# Uncharacterized protein (A0A3Q2UNJ8), Gallus gallus

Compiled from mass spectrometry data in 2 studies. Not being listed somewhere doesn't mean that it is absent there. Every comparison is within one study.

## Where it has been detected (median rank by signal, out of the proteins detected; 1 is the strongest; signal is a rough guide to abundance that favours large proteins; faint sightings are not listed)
- midbrain	rank 1100 of 5800 (1 study)

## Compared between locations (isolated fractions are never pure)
- migrasomes (collagen) vs cell body — Gallus gallus embryo cells — 1.8-fold lower (n=3)
- migrasomes (trypsin) vs cell body — Gallus gallus embryo cells — 1.9-fold lower (n=2)